Title: fabG 3-oxoacyl-[acyl-carrier-protein] reductase FabG, Escherichia coli

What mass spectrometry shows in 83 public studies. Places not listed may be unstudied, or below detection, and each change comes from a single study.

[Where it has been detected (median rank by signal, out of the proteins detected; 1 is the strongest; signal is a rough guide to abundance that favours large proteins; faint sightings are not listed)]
  cultured cells (Escherichia coli with Escherichia phage hildybeyeler)	rank 140 of 2400 (1 study)
  cultured cells (Escherichia coli with Escherichia virus T7)	rank 180 of 2700 (1 study)
  adhered cells	rank 120 of 1000 (1 study)
  cultured cells	rank 160 of 1600 (67 studies, middle half 130 to 240)
  biofilm	rank 210 of 2100 (2 studies, 190 to 220)
  cultured cells (Escherichia coli with Piromyces finnis)	rank 200 of 1600 (1 study)
  cultured cells (Escherichia coli with Eggerthella lenta)	rank 180 of 1300 (1 study)
  SNU-C5 cells (Homo sapiens with Escherichia coli)	rank 5600 of 9100 (1 study)

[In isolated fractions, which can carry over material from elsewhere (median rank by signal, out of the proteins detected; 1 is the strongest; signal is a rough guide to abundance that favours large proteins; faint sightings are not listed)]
  cultured cells, Tris-soluble fraction	rank 110 of 830 (1 study)
  cultured cells, extracellular vesicles	rank 110 of 750 (1 study)
  cultured cells, 20S particles	rank 140 of 1100 (1 study)
  cultured cells, ribosomes	rank 110 of 660 (1 study)
  cultured cells, soluble fraction	rank 200 of 2100 (1 study)
  colony biofilm, outer membrane and extracellular matrix	rank 120 of 610 (1 study)
  cultured cells, membrane vesicles, gradient fraction 8	rank 220 of 2000 (1 study)
  cultured cells, membrane vesicles	rank 200 of 1500 (1 study)
  cultured cells, 30S ribosomal particles	rank 160 of 1000 (1 study)
  cultured cells, membrane vesicles, gradient fraction 10	rank 180 of 1100 (1 study)
  cultured cells, inclusion bodies	rank 200 of 1100 (1 study)
  cultured cells, membrane vesicles, gradient fraction 7	rank 260 of 2000 (1 study)
  cultured cells, membrane vesicles, gradient fraction 6	rank 300 of 2000 (1 study)
  cultured cells, insoluble fraction	rank 300 of 1900 (3 studies, 200 to 310)
  cultured cells, membranes	rank 310 of 2000 (1 study)
  cultured cells, membrane vesicles, gradient fraction 11	rank 310 of 1900 (1 study)
  cultured cells, membrane vesicles, gradient fraction 5	rank 360 of 2000 (1 study)
  cultured cells, 40S particles	rank 260 of 1000 (1 study)
  cultured cells, soluble high molecular weight fraction	rank 400 of 1800 (1 study)
  cultured cells, membrane vesicles, gradient fraction 4	rank 430 of 2000 (1 study)
  cultured cells, membrane vesicles, gradient fraction 3	rank 400 of 1600 (1 study)

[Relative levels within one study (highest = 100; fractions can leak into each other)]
  fractions of cultured cells: membrane vesicles, gradient fraction 8 100, membrane vesicles 96, membrane vesicles, gradient fraction 7 86, membrane vesicles, gradient fraction 10 79, down to membrane vesicles, gradient fraction 2 53
  fractions of cultured cells: Tris-soluble fraction 100, Tris/Triton X-100-soluble fraction 12, Tris/SDS-soluble fraction 8

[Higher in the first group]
  90 min outgrowth vs stationary phase (0 min) [Escherichia coli K-12 cells growing in LB]: 4.1x (n=2)
  glucose plus casamino acids vs glucose only, strain LY177 [Escherichia coli cells grown in M9 minimal medium]: 1.5x (n=3)
  EPEC-0 infection (2 h) vs uninfected [human SNU-C5 colorectal cancer cells]: 7.2x (n=2)
  EPEC-1 infection (2 h) vs uninfected [human SNU-C5 colorectal cancer cells]: 33x (n=2)
  EPEC-2 infection (2 h) vs uninfected [human SNU-C5 colorectal cancer cells]: 27x (n=2)
  EPEC-1 TirAA infection (2 h) vs uninfected [human SNU-C5 colorectal cancer cells]: 39x (n=2)

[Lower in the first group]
  early stationary phase vs exponential phase [OOPS interphase (protein-RNA adducts) from UV-cross-linked Escherichia coli K-12 DH5α cells grown in M9LB medium]: 1.4x (n=3)

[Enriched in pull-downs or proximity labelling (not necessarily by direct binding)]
  PL5 probe enrichment vs DMSO [probe-labelled proteins enriched from live Escherichia coli K12 ΔpdxJ cells]: 4.5x (n=3)
  PL6 probe enrichment vs DMSO [probe-labelled proteins enriched from live Escherichia coli K12 ΔpdxJ cells]: 2.6x (n=3)
  PL7 probe enrichment vs DMSO [probe-labelled proteins enriched from live Escherichia coli K12 ΔpdxJ cells]: 2.4x (n=3)
  PL8 probe enrichment vs DMSO [probe-labelled proteins enriched from live Escherichia coli K12 ΔpdxJ cells]: 6x (n=3)
  PL15 probe enrichment vs DMSO [probe-labelled proteins enriched from live Escherichia coli K12 ΔpdxJ cells]: 2.5x (n=3)
  Cysto-33 probe pull-down vs DMSO control [Escherichia coli M6 mutant cells]: 2x (n=4)
  phosphohistidine analog probe pull-down vs methyl control probe pull-down [photoaffinity probe streptavidin pull-downs from Escherichia coli K-12 lysate]: 2.8x (n=3)

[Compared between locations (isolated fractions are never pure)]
  Tris/Triton X-100-soluble fraction vs Tris-soluble fraction [Escherichia coli K-12 MG1655 cells grown in LB to early stationary phase]: 5.3x lower (n=3)
  Tris/SDS-soluble fraction vs Tris-soluble fraction [Escherichia coli K-12 MG1655 cells grown in LB to early stationary phase]: 11x lower (n=3)
  outer membrane vesicles vs parent whole bacteria [Escherichia coli cultured cells]: 19x higher (n=3)